## B0495.5 – Uncharacterized protein B0495.5, Caenorhabditis elegans

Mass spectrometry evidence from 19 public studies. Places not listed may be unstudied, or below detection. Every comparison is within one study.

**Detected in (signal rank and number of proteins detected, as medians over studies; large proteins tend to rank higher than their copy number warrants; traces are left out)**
  young adult; #1900 of 5200 (2 studies, 1800 to 1900)
  dauer larva; #1500 of 3100 (1 study)
  gravid adult; #1800 of 3400 (1 study)
  whole organism; #2300 of 4500 (5 studies, 2100 to 2700)
  whole animal; #2500 of 4700 (4 studies, 1500 to 3800)
  whole body; #3200 of 5200 (5 studies, 3000 to 4200)
  L4 larva; #3600 of 6000 (1 study)

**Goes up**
  added Sip1 vs no added chaperone — insoluble fraction of lysate from non-synchronized hsp-17 deletion Caenorhabditis elegans heated at 37 °C — 2.2-fold (n=4)
  adult day 12 vs adult day 2, both control RNAi — whole adult Caenorhabditis elegans worms fed E. coli HT115 — 1.5-fold (n=5)

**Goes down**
  L3 larvae (exiting dauer) vs dauer larvae — whole daf-2(e1370) mutant Caenorhabditis elegans larvae — 4.5-fold (n=3)

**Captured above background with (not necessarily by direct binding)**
  Sip1 pull-down vs pre-immune serum control, at 37 °C — antiserum co-immunoprecipitations from lysate of mixed-stage Caenorhabditis elegans worms — 2.5-fold (n=3)
  Hsp16.2 pull-down vs pre-immune serum control, at 37 °C — antiserum co-immunoprecipitations from lysate of mixed-stage Caenorhabditis elegans worms — 3.1-fold (n=3)